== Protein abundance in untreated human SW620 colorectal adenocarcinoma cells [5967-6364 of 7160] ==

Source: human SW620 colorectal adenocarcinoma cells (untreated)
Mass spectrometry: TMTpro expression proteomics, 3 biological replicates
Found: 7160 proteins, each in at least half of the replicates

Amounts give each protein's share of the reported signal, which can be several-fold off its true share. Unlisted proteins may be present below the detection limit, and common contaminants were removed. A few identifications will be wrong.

5967. KCTD9 – BTB/POZ domain-containing protein KCTD9 | 2 ppm
5968. TRIM5 – Tripartite motif-containing protein 5 | 2 ppm
5969. AMZ2 – Archaemetzincin-2 | 2 ppm
5970. RFK – Riboflavin kinase | 2 ppm
5971. SLC35C2 – Solute carrier family 35 member C2 | 2 ppm
5972. JTB – Protein JTB | 2 ppm
5973. C19orf47 – Uncharacterized protein C19orf47 | 2 ppm
5974. ZDHHC20 – Palmitoyltransferase ZDHHC20 | 2 ppm
5975. CREBZF – CREB/ATF bZIP transcription factor | 2 ppm
5976. NLRX1 – NLR family member X1 | 2 ppm
5977. MED11 – Mediator of RNA polymerase II transcription subunit 11 | 2 ppm
5978. ALKBH7 – Alpha-ketoglutarate-dependent dioxygenase alkB homolog 7, mitochondrial | 2 ppm
5979. CCDC82 – Coiled-coil domain-containing protein 82 | 2 ppm
5980. C2CD2L – Phospholipid transfer protein C2CD2L | 2 ppm
5981. FCGRT – IgG receptor FcRn large subunit p51 | 2 ppm
5982. MAPKAP1 – Target of rapamycin complex 2 subunit MAPKAP1 | 2 ppm
5983. RPS6KB1 – Ribosomal protein S6 kinase beta-1 | 2 ppm
5984. SLCO4A1 – Solute carrier organic anion transporter family member 4A1 | 2 ppm
5985. MCRS1 – Microspherule protein 1 | 2 ppm
5986. HSBP1 – Heat shock factor-binding protein 1 | 2 ppm
5987. B3GAT3 – Galactosylgalactosylxylosylprotein 3-beta-glucuronosyltransferase 3 | 2 ppm
5988. SENP2 – Sentrin-specific protease 2 | 2 ppm
5989. LUM – Lumican | 2 ppm
5990. GEN1 – Flap endonuclease GEN homolog 1 | 2 ppm
5991. SLC9A6 – Sodium/hydrogen exchanger 6 | 1.9 ppm
5992. SUFU – Suppressor of fused homolog | 1.9 ppm
5993. TBC1D10B – TBC1 domain family member 10B | 1.9 ppm
5994. ZNF316 – Zinc finger protein 316 | 1.9 ppm
5995. FBXO6 – F-box only protein 6 | 1.9 ppm
5996. RPP25L – Ribonuclease P protein subunit p25-like protein | 1.9 ppm
5997. INPP5F – Phosphatidylinositide phosphatase SAC2 | 1.9 ppm
5998. DNAJB2 – DnaJ homolog subfamily B member 2 | 1.9 ppm
5999. INTS5 – Integrator complex subunit 5 | 1.9 ppm
6000. TMLHE – Trimethyllysine dioxygenase, mitochondrial | 1.9 ppm
6001. FTSJ1 – tRNA (cytidine(32)/guanosine(34)-2'-O)-methyltransferase | 1.9 ppm
6002. ISYNA1 – Inositol-3-phosphate synthase 1 | 1.9 ppm
6003. ZNF580 – Zinc finger protein 580 | 1.9 ppm
6004. ACAD10 – Acyl-CoA dehydrogenase family member 10 | 1.9 ppm
6005. SIRT6 – NAD-dependent protein deacylase sirtuin-6 | 1.9 ppm
6006. UBR1 – E3 ubiquitin-protein ligase UBR1 | 1.9 ppm
6007. MGST2 – Microsomal glutathione S-transferase 2 | 1.9 ppm
6008. TRIM26 – Tripartite motif-containing protein 26 | 1.9 ppm
6009. MTARC1 – Mitochondrial amidoxime-reducing component 1 | 1.9 ppm
6010. TONSL – Tonsoku-like protein | 1.9 ppm
6011. FBXO28 – F-box only protein 28 | 1.9 ppm
6012. FGFRL1 – Fibroblast growth factor receptor-like 1 | 1.9 ppm
6013. TRIM32 – E3 ubiquitin-protein ligase TRIM32 | 1.9 ppm
6014. KMT5B – Histone-lysine N-methyltransferase KMT5B | 1.9 ppm
6015. ZNF91 – Zinc finger protein 91 | 1.9 ppm
6016. CPTP – Ceramide-1-phosphate transfer protein | 1.9 ppm
6017. ZFAND3 – AN1-type zinc finger protein 3 | 1.9 ppm
6018. LPCAT2 – Lysophosphatidylcholine acyltransferase 2 | 1.9 ppm
6019. JAG2 – Protein jagged-2 | 1.9 ppm
6020. INO80E – INO80 complex subunit E | 1.9 ppm
6021. RTEL1 – Regulator of telomere elongation helicase 1 | 1.9 ppm
6022. POTEI – POTE ankyrin domain family member I | 1.9 ppm
6023. PLCD1 – 1-phosphatidylinositol 4,5-bisphosphate phosphodiesterase delta-1 | 1.9 ppm
6024. SIRT3 – NAD-dependent protein deacetylase sirtuin-3, mitochondrial | 1.9 ppm
6025. DNAJC6 – Auxilin | 1.9 ppm
6026. C9orf40 – Uncharacterized protein C9orf40 | 1.9 ppm
6027. TRMT2A – tRNA (uracil-5-)-methyltransferase homolog A | 1.9 ppm
6028. CENPX – Centromere protein X | 1.9 ppm
6029. CSNK1E – Casein kinase I isoform epsilon | 1.9 ppm
6030. THBS1 – Thrombospondin-1 | 1.9 ppm
6031. RFX3 – Transcription factor RFX3 | 1.9 ppm
6032. RNF187 – E3 ubiquitin-protein ligase RNF187 | 1.9 ppm
6033. KIFAP3 – Kinesin-associated protein 3 | 1.9 ppm
6034. RGS10 – Regulator of G-protein signaling 10 | 1.9 ppm
6035. RELCH – RAB11-binding protein RELCH | 1.9 ppm
6036. METTL15 – 12S rRNA N(4)-cytidine methyltransferase METTL15 | 1.9 ppm
6037. CHPF – Chondroitin sulfate synthase 2 | 1.9 ppm
6038. PCMTD2 – Protein-L-isoaspartate O-methyltransferase domain-containing protein 2 | 1.8 ppm
6039. DICER1 – Endoribonuclease Dicer | 1.8 ppm
6040. TARS3 – Threonine--tRNA ligase 2, cytoplasmic | 1.8 ppm
6041. BAD – Bcl2-associated agonist of cell death | 1.8 ppm
6042. MEAK7 – MTOR-associated protein MEAK7 | 1.8 ppm
6043. BCLAF3 – BCLAF1 and THRAP3 family member 3 | 1.8 ppm
6044. RPS6KB2 – Ribosomal protein S6 kinase beta-2 | 1.8 ppm
6045. PPP3CC – Serine/threonine-protein phosphatase 2B catalytic subunit gamma isoform | 1.8 ppm
6046. EEF2K – Eukaryotic elongation factor 2 kinase | 1.8 ppm
6047. NUDT18 – 8-oxo-dGDP phosphatase NUDT18 | 1.8 ppm
6048. ZFYVE21 – Zinc finger FYVE domain-containing protein 21 | 1.8 ppm
6049. ATP5PF – ATP synthase peripheral stalk subunit F6, mitochondrial | 1.8 ppm
6050. ZFC3H1 – Zinc finger C3H1 domain-containing protein | 1.8 ppm
6051. TSPAN31 – Tetraspanin-31 | 1.8 ppm
6052. DOCK6 – Dedicator of cytokinesis protein 6 | 1.8 ppm
6053. ENPP4 – Bis(5'-adenosyl)-triphosphatase ENPP4 | 1.8 ppm
6054. ERF – ETS domain-containing transcription factor ERF | 1.8 ppm
6055. ZNF98 – Zinc finger protein 98 | 1.8 ppm
6056. TK2 – Thymidine kinase 2, mitochondrial | 1.8 ppm
6057. DCP2 – m7GpppN-mRNA hydrolase | 1.8 ppm
6058. ANO10 – Anoctamin-10 | 1.8 ppm
6059. POLG2 – DNA polymerase subunit gamma-2 | 1.8 ppm
6060. PARP12 – Protein mono-ADP-ribosyltransferase PARP12 | 1.8 ppm
6061. ENSG00000230626 – Protein kinase domain-containing protein | 1.8 ppm
6062. NEK4 – Serine/threonine-protein kinase Nek4 | 1.8 ppm
6063. TAB3 – TGF-beta-activated kinase 1 and MAP3K7-binding protein 3 | 1.8 ppm
6064. TNK1 – Non-receptor tyrosine-protein kinase TNK1 | 1.8 ppm
6065. SEMA3B – Semaphorin-3B | 1.8 ppm
6066. SAT2 – Thialysine N-epsilon-acetyltransferase | 1.8 ppm
6067. ATF7 – Cyclic AMP-dependent transcription factor ATF-7 | 1.8 ppm
6068. WEE1 – Wee1-like protein kinase | 1.8 ppm
6069. RNF34 – E3 ubiquitin-protein ligase RNF34 | 1.8 ppm
6070. SIGIRR – Single Ig IL-1-related receptor | 1.8 ppm
6071. TRIM11 – E3 ubiquitin-protein ligase TRIM11 | 1.8 ppm
6072. TRAF6 – TNF receptor-associated factor 6 | 1.8 ppm
6073. CASP9 – Caspase-9 | 1.8 ppm
6074. MEST – Mesoderm-specific transcript homolog protein | 1.8 ppm
6075. WASL – Actin nucleation-promoting factor WASL | 1.8 ppm
6076. RAB2B – Ras-related protein Rab-2B | 1.8 ppm
6077. SERGEF – Secretion-regulating guanine nucleotide exchange factor | 1.8 ppm
6078. C3orf38 – Uncharacterized protein C3orf38 | 1.8 ppm
6079. NOC4L – Nucleolar complex protein 4 homolog | 1.8 ppm
6080. WNT11 – Protein Wnt-11 | 1.8 ppm
6081. RRAGA – Ras-related GTP-binding protein A | 1.8 ppm
6082. PPCDC – Phosphopantothenoylcysteine decarboxylase | 1.8 ppm
6083. ENTPD5 – Nucleoside diphosphate phosphatase ENTPD5 | 1.7 ppm
6084. DHRS13 – Dehydrogenase/reductase SDR family member 13 | 1.7 ppm
6085. SIRPA – Tyrosine-protein phosphatase non-receptor type substrate 1 | 1.7 ppm
6086. PTTG1 – Securin | 1.7 ppm
6087. ZNF579 – Zinc finger protein 579 | 1.7 ppm
6088. EMC6 – ER membrane protein complex subunit 6 | 1.7 ppm
6089. VWA2 – von Willebrand factor A domain-containing protein 2 | 1.7 ppm
6090. MYT1 – Myelin transcription factor 1 | 1.7 ppm
6091. CADM4 – Cell adhesion molecule 4 | 1.7 ppm
6092. USB1 – U6 snRNA phosphodiesterase 1 | 1.7 ppm
6093. MFGE8 – Lactadherin | 1.7 ppm
6094. ITGB3BP – Centromere protein R | 1.7 ppm
6095. PHF19 – PHD finger protein 19 | 1.7 ppm
6096. GOLPH3L – Golgi phosphoprotein 3-like | 1.7 ppm
6097. CDCA7 – Cell division cycle-associated protein 7 | 1.7 ppm
6098. UBXN10 – UBX domain-containing protein 10 | 1.7 ppm
6099. NAB1 – NGFI-A-binding protein 1 | 1.7 ppm
6100. NDEL1 – Nuclear distribution protein nudE-like 1 | 1.7 ppm
6101. CHD3 – Chromodomain-helicase-DNA-binding protein 3 | 1.7 ppm
6102. ARK2N – Protein ARK2N | 1.7 ppm
6103. RUFY3 – Protein RUFY3 | 1.7 ppm
6104. ZFHX3 – Zinc finger homeobox protein 3 | 1.7 ppm
6105. CENPQ – Centromere protein Q | 1.7 ppm
6106. TTN – Titin | 1.7 ppm
6107. TTC13 – Tetratricopeptide repeat protein 13 | 1.7 ppm
6108. CCDC102A – Coiled-coil domain-containing protein 102A | 1.7 ppm
6109. SETD7 – Histone-lysine N-methyltransferase SETD7 | 1.7 ppm
6110. IQCD – Dynein regulatory complex protein 10 | 1.7 ppm
6111. PLOD2 – Procollagen-lysine,2-oxoglutarate 5-dioxygenase 2 | 1.7 ppm
6112. RAB6C – Ras-related protein Rab-6C | 1.7 ppm
6113. DCAF5 – DDB1- and CUL4-associated factor 5 | 1.7 ppm
6114. RUSF1 – RUS family member 1 | 1.7 ppm
6115. RBM41 – RNA-binding protein 41 | 1.7 ppm
6116. VANGL1 – Vang-like protein 1 | 1.7 ppm
6117. IMMP2L – Mitochondrial inner membrane protease subunit 2 | 1.7 ppm
6118. SLC20A1 – Sodium-dependent phosphate transporter 1 | 1.7 ppm
6119. PCDH12 – Protocadherin-12 | 1.7 ppm
6120. HOXC10 – Homeobox protein Hox-C10 | 1.7 ppm
6121. RPTOR – Regulatory-associated protein of mTOR | 1.7 ppm
6122. ITSN1 – Intersectin-1 | 1.7 ppm
6123. ATAD5 – ATPase family AAA domain-containing protein 5 | 1.7 ppm
6124. OSBP2 – Oxysterol-binding protein 2 | 1.7 ppm
6125. SDCCAG8 – Serologically defined colon cancer antigen 8 | 1.7 ppm
6126. HAX1 – HCLS1-associated protein X-1 | 1.7 ppm
6127. OMA1 – Metalloendopeptidase OMA1, mitochondrial | 1.7 ppm
6128. ETFRF1 – Electron transfer flavoprotein regulatory factor 1 | 1.7 ppm
6129. HIGD2A – HIG1 domain family member 2A, mitochondrial | 1.7 ppm
6130. RAI1 – Retinoic acid-induced protein 1 | 1.7 ppm
6131. NDOR1 – NADPH-dependent diflavin oxidoreductase 1 | 1.7 ppm
6132. CEP20 – Centrosomal protein 20 | 1.7 ppm
6133. N4BP2 – NEDD4-binding protein 2 | 1.7 ppm
6134. CENPL – Centromere protein L | 1.7 ppm
6135. PLSCR1 – Phospholipid scramblase 1 | 1.7 ppm
6136. MBNL2 – Muscleblind-like protein 2 | 1.7 ppm
6137. AGAP3 – Arf-GAP with GTPase, ANK repeat and PH domain-containing protein 3 | 1.6 ppm
6138. FLCN – Folliculin | 1.6 ppm
6139. SLC35F6 – Solute carrier family 35 member F6 | 1.6 ppm
6140. TAB2 – TGF-beta-activated kinase 1 and MAP3K7-binding protein 2 | 1.6 ppm
6141. CCP110 – Centriolar coiled-coil protein of 110 kDa | 1.6 ppm
6142. CAVIN3 – Caveolae-associated protein 3 | 1.6 ppm
6143. NR2F6 – Nuclear receptor subfamily 2 group F member 6 | 1.6 ppm
6144. BICD1 – Protein bicaudal D homolog 1 | 1.6 ppm
6145. ZNF738 – Zinc finger protein 738 | 1.6 ppm
6146. ZFP37 – Zinc finger protein 37 homolog | 1.6 ppm
6147. ACTN3 – Alpha-actinin-3 | 1.6 ppm
6148. CRADD – Death domain-containing protein CRADD | 1.6 ppm
6149. IMP4 – U3 small nucleolar ribonucleoprotein protein IMP4 | 1.6 ppm
6150. ZNRF2 – E3 ubiquitin-protein ligase ZNRF2 | 1.6 ppm
6151. MAPK12 – Mitogen-activated protein kinase 12 | 1.6 ppm
6152. NQO2 – Ribosyldihydronicotinamide dehydrogenase [quinone] | 1.6 ppm
6153. NFIC – Nuclear factor 1 C-type | 1.6 ppm
6154. SQLE – Squalene monooxygenase | 1.6 ppm
6155. BORCS6 – BLOC-1-related complex subunit 6 | 1.6 ppm
6156. PPDPF – Pancreatic progenitor cell differentiation and proliferation factor | 1.6 ppm
6157. MAK – Serine/threonine-protein kinase MAK | 1.6 ppm
6158. MT1G – Metallothionein-1G | 1.6 ppm
6159. R3HCC1L – Coiled-coil domain-containing protein R3HCC1L | 1.6 ppm
6160. INHBB – Inhibin beta B chain | 1.6 ppm
6161. NCOA7 – Nuclear receptor coactivator 7 | 1.6 ppm
6162. VWF – von Willebrand factor | 1.6 ppm
6163. NID1 – Nidogen-1 | 1.6 ppm
6164. RNF216 – E3 ubiquitin-protein ligase RNF216 | 1.6 ppm
6165. BICC1 – Protein bicaudal C homolog 1 | 1.6 ppm
6166. KRIT1 – Krev interaction trapped protein 1 | 1.6 ppm
6167. PDCD2 – Programmed cell death protein 2 | 1.6 ppm
6168. KMT2B – Histone-lysine N-methyltransferase 2B | 1.6 ppm
6169. KIF27 – Kinesin-like protein KIF27 | 1.6 ppm
6170. RCOR3 – REST corepressor 3 | 1.6 ppm
6171. TBCK – TBC domain-containing protein kinase-like protein | 1.6 ppm
6172. MANEA – Glycoprotein endo-alpha-1,2-mannosidase | 1.6 ppm
6173. ELP6 – Elongator complex protein 6 | 1.6 ppm
6174. PRR11 – Proline-rich protein 11 | 1.6 ppm
6175. IFIH1 – Interferon-induced helicase C domain-containing protein 1 | 1.6 ppm
6176. SMURF2 – E3 ubiquitin-protein ligase SMURF2 | 1.6 ppm
6177. YIF1B – Protein YIF1B | 1.6 ppm
6178. PRR14 – Proline-rich protein 14 | 1.6 ppm
6179. CBFA2T2 – Protein CBFA2T2 | 1.6 ppm
6180. JAG1 – Protein jagged-1 | 1.6 ppm
6181. SYNGR1 – Synaptogyrin-1 | 1.6 ppm
6182. FILIP1 – Filamin-A-interacting protein 1 | 1.6 ppm
6183. TRAF4 – TNF receptor-associated factor 4 | 1.6 ppm
6184. ZNF709 – Zinc finger protein 709 | 1.6 ppm
6185. IQSEC1 – IQ motif and SEC7 domain-containing protein 1 | 1.6 ppm
6186. AUH – Methylglutaconyl-CoA hydratase, mitochondrial | 1.5 ppm
6187. CHPF2 – Chondroitin sulfate glucuronyltransferase | 1.5 ppm
6188. KCTD15 – BTB/POZ domain-containing protein KCTD15 | 1.5 ppm
6189. ATN1 – Atrophin-1 | 1.5 ppm
6190. RAB11FIP2 – Rab11 family-interacting protein 2 | 1.5 ppm
6191. UBE2D1 – Ubiquitin-conjugating enzyme E2 D1 | 1.5 ppm
6192. CDR2 – Cerebellar degeneration-related protein 2 | 1.5 ppm
6193. FBXL18 – F-box/LRR-repeat protein 18 | 1.5 ppm
6194. DMD – Dystrophin | 1.5 ppm
6195. PHYH – Phytanoyl-CoA dioxygenase, peroxisomal | 1.5 ppm
6196. CLASRP – CLK4-associating serine/arginine rich protein | 1.5 ppm
6197. ALKBH2 – DNA oxidative demethylase ALKBH2 | 1.5 ppm
6198. RILPL2 – RILP-like protein 2 | 1.5 ppm
6199. HNRNPA1L3 – Heterogeneous nuclear ribonucleoprotein A1-like 3 | 1.5 ppm
6200. E4F1 – Transcription factor E4F1 | 1.5 ppm
6201. PET117 – Protein PET117 homolog, mitochondrial | 1.5 ppm
6202. FERMT3 – Fermitin family homolog 3 | 1.5 ppm
6203. TAPBPL – Tapasin-related protein | 1.5 ppm
6204. ZNF519 – Zinc finger protein 519 | 1.5 ppm
6205. IFI30 – Gamma-interferon-inducible lysosomal thiol reductase | 1.5 ppm
6206. FCHSD2 – F-BAR and double SH3 domains protein 2 | 1.5 ppm
6207. CLIC5 – Chloride intracellular channel protein 5 | 1.5 ppm
6208. SNX30 – Sorting nexin-30 | 1.5 ppm
6209. MBTD1 – MBT domain-containing protein 1 | 1.5 ppm
6210. GGNBP2 – Gametogenetin-binding protein 2 | 1.5 ppm
6211. EEF1AKMT4 – EEF1A lysine methyltransferase 4 | 1.5 ppm
6212. HSPA1L – Heat shock 70 kDa protein 1-like | 1.5 ppm
6213. ATXN7L3B – Ataxin-7-like protein 3B | 1.5 ppm
6214. PRXL2A – Peroxiredoxin-like 2A | 1.5 ppm
6215. CDK2AP2 – Cyclin-dependent kinase 2-associated protein 2 | 1.5 ppm
6216. B3GNT2 – N-acetyllactosaminide beta-1,3-N-acetylglucosaminyltransferase 2 | 1.5 ppm
6217. SLC43A1 – Large neutral amino acids transporter small subunit 3 | 1.5 ppm
6218. PANK3 – Pantothenate kinase 3 | 1.5 ppm
6219. SNX18 – Sorting nexin-18 | 1.5 ppm
6220. AP1G2 – AP-1 complex subunit gamma-like 2 | 1.5 ppm
6221. ANKRD40 – Ankyrin repeat domain-containing protein 40 | 1.5 ppm
6222. SIT1 – Signaling threshold-regulating transmembrane adapter 1 | 1.5 ppm
6223. PIAS2 – E3 SUMO-protein ligase PIAS2 | 1.5 ppm
6224. SECISBP2L – Selenocysteine insertion sequence-binding protein 2-like | 1.5 ppm
6225. GPCPD1 – Glycerophosphocholine phosphodiesterase GPCPD1 | 1.5 ppm
6226. KMT2C – Histone-lysine N-methyltransferase 2C | 1.5 ppm
6227. SEC14L2 – SEC14-like protein 2 | 1.5 ppm
6228. P3H4 – Endoplasmic reticulum protein SC65 | 1.5 ppm
6229. PTOV1 – Prostate tumor-overexpressed gene 1 protein | 1.5 ppm
6230. C1D – Nuclear nucleic acid-binding protein C1D | 1.5 ppm
6231. WDR62 – WD repeat-containing protein 62 | 1.5 ppm
6232. CDK16 – Cyclin-dependent kinase 16 | 1.5 ppm
6233. WDR20 – WD repeat-containing protein 20 | 1.5 ppm
6234. ESPN – Espin | 1.5 ppm
6235. CCM2 – Cerebral cavernous malformations 2 protein | 1.5 ppm
6236. BMI1 – Polycomb complex protein BMI-1 | 1.5 ppm
6237. CCNC – Cyclin-C | 1.5 ppm
6238. ILRUN – Protein ILRUN | 1.5 ppm
6239. JCAD – Junctional cadherin 5-associated protein | 1.5 ppm
6240. RBSN – Rabenosyn-5 | 1.5 ppm
6241. ANKS3 – Ankyrin repeat and SAM domain-containing protein 3 | 1.5 ppm
6242. PKD2 – Polycystin-2 | 1.5 ppm
6243. CRYAB – Alpha-crystallin B chain | 1.5 ppm
6244. METAP1D – Methionine aminopeptidase 1D, mitochondrial | 1.4 ppm
6245. PROM1 – Prominin-1 | 1.4 ppm
6246. DNAJC14 – DnaJ homolog subfamily C member 14 | 1.4 ppm
6247. PRPF40B – Pre-mRNA-processing factor 40 homolog B | 1.4 ppm
6248. CDK2AP1 – Cyclin-dependent kinase 2-associated protein 1 | 1.4 ppm
6249. SDHAF2 – Succinate dehydrogenase assembly factor 2, mitochondrial | 1.4 ppm
6250. TIMM8A – Mitochondrial import inner membrane translocase subunit Tim8 A | 1.4 ppm
6251. ARHGDIB – Rho GDP-dissociation inhibitor 2 | 1.4 ppm
6252. AGA – N(4)-(beta-N-acetylglucosaminyl)-L-asparaginase | 1.4 ppm
6253. ICA1 – Islet cell autoantigen 1 | 1.4 ppm
6254. AHR – Aryl hydrocarbon receptor | 1.4 ppm
6255. CES2 – Cocaine esterase | 1.4 ppm
6256. PARS2 – Probable proline--tRNA ligase, mitochondrial | 1.4 ppm
6257. TSC22D2 – TSC22 domain family protein 2 | 1.4 ppm
6258. RNF5 – E3 ubiquitin-protein ligase RNF5 | 1.4 ppm
6259. COPS9 – COP9 signalosome complex subunit 9 | 1.4 ppm
6260. PTRH1 – Peptidyl-tRNA hydrolase | 1.4 ppm
6261. NSUN5P2 – Putative methyltransferase NSUN5C | 1.4 ppm
6262. MT-ND5 – NADH-ubiquinone oxidoreductase chain 5 | 1.4 ppm
6263. SLC35E1 – Solute carrier family 35 member E1 | 1.4 ppm
6264. HAUS2 – HAUS augmin-like complex subunit 2 | 1.4 ppm
6265. CHUK – Inhibitor of nuclear factor kappa-B kinase subunit alpha | 1.4 ppm
6266. PAAT – ATPase PAAT | 1.4 ppm
6267. SNRNP35 – U11/U12 small nuclear ribonucleoprotein 35 kDa protein | 1.4 ppm
6268. POT1 – Protection of telomeres protein 1 | 1.4 ppm
6269. NUDT2 – Bis(5'-nucleosyl)-tetraphosphatase [asymmetrical] | 1.4 ppm
6270. PIAS4 – E3 SUMO-protein ligase PIAS4 | 1.4 ppm
6271. TNS4 – Tensin-4 | 1.4 ppm
6272. SLC5A6 – Sodium-dependent multivitamin transporter | 1.4 ppm
6273. CEP78 – Centrosomal protein of 78 kDa | 1.4 ppm
6274. FAM185A – Protein FAM185A | 1.4 ppm
6275. PEX7 – Peroxisomal targeting signal 2 receptor | 1.4 ppm
6276. SKIL – Ski-like protein | 1.4 ppm
6277. KATNBL1 – KATNB1-like protein 1 | 1.4 ppm
6278. ZNF629 – Zinc finger protein 629 | 1.4 ppm
6279. AKAP13 – A-kinase anchor protein 13 | 1.4 ppm
6280. CD58 – Lymphocyte function-associated antigen 3 | 1.4 ppm
6281. GNPTG – N-acetylglucosamine-1-phosphotransferase subunit gamma | 1.4 ppm
6282. STAT6 – Signal transducer and activator of transcription 6 | 1.4 ppm
6283. DTWD2 – tRNA-uridine aminocarboxypropyltransferase 2 | 1.4 ppm
6284. FOXQ1 – Forkhead box protein Q1 | 1.4 ppm
6285. ANKRD11 – Ankyrin repeat domain-containing protein 11 | 1.4 ppm
6286. VPS41 – Vacuolar protein sorting-associated protein 41 homolog | 1.4 ppm
6287. CROCC2 – Ciliary rootlet coiled-coil protein 2 | 1.4 ppm
6288. RPGRIP1L – Protein fantom | 1.4 ppm
6289. ZCCHC4 – rRNA N(6)-adenosine-methyltransferase ZCCHC4 | 1.4 ppm
6290. HPD – 4-hydroxyphenylpyruvate dioxygenase | 1.4 ppm
6291. ABCB6 – ATP-binding cassette sub-family B member 6 | 1.4 ppm
6292. KDM5A – Lysine-specific demethylase 5A | 1.4 ppm
6293. INPP5K – Inositol polyphosphate 5-phosphatase K | 1.4 ppm
6294. SLC25A15 – Mitochondrial ornithine transporter 1 | 1.4 ppm
6295. GNAQ – Guanine nucleotide-binding protein G(q) subunit alpha | 1.4 ppm
6296. FZR1 – Fizzy-related protein homolog | 1.4 ppm
6297. IFT56 – Intraflagellar transport protein 56 | 1.4 ppm
6298. RPUSD1 – RNA pseudouridylate synthase domain-containing protein 1 | 1.3 ppm
6299. FSD1 – Fibronectin type III and SPRY domain-containing protein 1 | 1.3 ppm
6300. CYTH3 – Cytohesin-3 | 1.3 ppm
6301. GPSM1 – G-protein-signaling modulator 1 | 1.3 ppm
6302. NMT2 – Glycylpeptide N-tetradecanoyltransferase 2 | 1.3 ppm
6303. SLX4IP – Protein SLX4IP | 1.3 ppm
6304. PI4KB – Phosphatidylinositol 4-kinase beta | 1.3 ppm
6305. MZT2B – Mitotic-spindle organizing protein 2B | 1.3 ppm
6306. CIC – Protein capicua homolog | 1.3 ppm
6307. MAP2K7 – Dual specificity mitogen-activated protein kinase kinase 7 | 1.3 ppm
6308. PIK3AP1 – Phosphoinositide 3-kinase adapter protein 1 | 1.3 ppm
6309. SLC25A29 – Mitochondrial basic amino acids transporter | 1.3 ppm
6310. PDP2 – [Pyruvate dehydrogenase [acetyl-transferring]]-phosphatase 2, mitochondrial | 1.3 ppm
6311. GINS2 – DNA replication complex GINS protein PSF2 | 1.3 ppm
6312. GSTZ1 – Maleylacetoacetate isomerase | 1.3 ppm
6313. PEAK1 – Inactive tyrosine-protein kinase PEAK1 | 1.3 ppm
6314. ZNF346 – Zinc finger protein 346 | 1.3 ppm
6315. C3 – Complement C3 | 1.3 ppm
6316. CTSV – Cathepsin L2 | 1.3 ppm
6317. RPGR – X-linked retinitis pigmentosa GTPase regulator | 1.3 ppm
6318. GPBP1L1 – Vasculin-like protein 1 | 1.3 ppm
6319. CGAS – Cyclic GMP-AMP synthase | 1.3 ppm
6320. ZCCHC17 – Zinc finger CCHC domain-containing protein 17 | 1.3 ppm
6321. DTX3L – E3 ubiquitin-protein ligase DTX3L | 1.3 ppm
6322. NEBL – Nebulette | 1.3 ppm
6323. STXBP4 – Syntaxin-binding protein 4 | 1.3 ppm
6324. LTO1 – Protein LTO1 homolog | 1.3 ppm
6325. TNFRSF1B – Tumor necrosis factor receptor superfamily member 1B | 1.3 ppm
6326. CLTCL1 – Clathrin heavy chain 2 | 1.3 ppm
6327. KAT5 – Histone acetyltransferase KAT5 | 1.3 ppm
6328. XIRP2 – Xin actin-binding repeat-containing protein 2 | 1.3 ppm
6329. TRMT10A – tRNA methyltransferase 10 homolog A | 1.3 ppm
6330. RAB8B – Ras-related protein Rab-8B | 1.3 ppm
6331. C1QTNF3 – Complement C1q tumor necrosis factor-related protein 3 | 1.3 ppm
6332. NPTXR – Neuronal pentraxin receptor | 1.3 ppm
6333. CDKN1C – Cyclin-dependent kinase inhibitor 1C | 1.3 ppm
6334. FIBCD1 – Fibrinogen C domain-containing protein 1 | 1.3 ppm
6335. MRC2 – C-type mannose receptor 2 | 1.3 ppm
6336. ZNHIT1 – Zinc finger HIT domain-containing protein 1 | 1.3 ppm
6337. CCDC85C – Coiled-coil domain-containing protein 85C | 1.3 ppm
6338. TYMP – Thymidine phosphorylase | 1.3 ppm
6339. PLEKHJ1 – Pleckstrin homology domain-containing family J member 1 | 1.3 ppm
6340. AMBRA1 – Activating molecule in BECN1-regulated autophagy protein 1 | 1.3 ppm
6341. NHSL3 – NHS-like protein 3 | 1.3 ppm
6342. ZMAT3 – Zinc finger matrin-type protein 3 | 1.3 ppm
6343. LMBRD2 – G-protein coupled receptor-associated protein LMBRD2 | 1.3 ppm
6344. FNBP1 – Formin-binding protein 1 | 1.2 ppm
6345. JAK2 – Tyrosine-protein kinase JAK2 | 1.2 ppm
6346. TRIM38 – E3 ubiquitin-protein ligase TRIM38 | 1.2 ppm
6347. FRK – Tyrosine-protein kinase FRK | 1.2 ppm
6348. FAM120B – Constitutive coactivator of peroxisome proliferator-activated receptor gamma | 1.2 ppm
6349. SYVN1 – E3 ubiquitin-protein ligase synoviolin | 1.2 ppm
6350. ITM2C – Integral membrane protein 2C | 1.2 ppm
6351. FUT11 – GDP-fucose protein O-fucosyltransferase 4 | 1.2 ppm
6352. CLCN7 – H(+)/Cl(-) exchange transporter 7 | 1.2 ppm
6353. SNX7 – Sorting nexin-7 | 1.2 ppm
6354. ASAP1 – Arf-GAP with SH3 domain, ANK repeat and PH domain-containing protein 1 | 1.2 ppm
6355. TNFRSF10A – Tumor necrosis factor receptor superfamily member 10A | 1.2 ppm
6356. CAMSAP1 – Calmodulin-regulated spectrin-associated protein 1 | 1.2 ppm
6357. SMPDL3B – Acid sphingomyelinase-like phosphodiesterase 3b | 1.2 ppm
6358. AP1M2 – AP-1 complex subunit mu-2 | 1.2 ppm
6359. CDAN1 – Codanin-1 | 1.2 ppm
6360. FOXP4 – Forkhead box protein P4 | 1.2 ppm
6361. SENP8 – Sentrin-specific protease 8 | 1.2 ppm
6362. RAB39B – Ras-related protein Rab-39B | 1.2 ppm
6363. NAPB – Beta-soluble NSF attachment protein | 1.2 ppm
6364. TUFT1 – Tuftelin | 1.2 ppm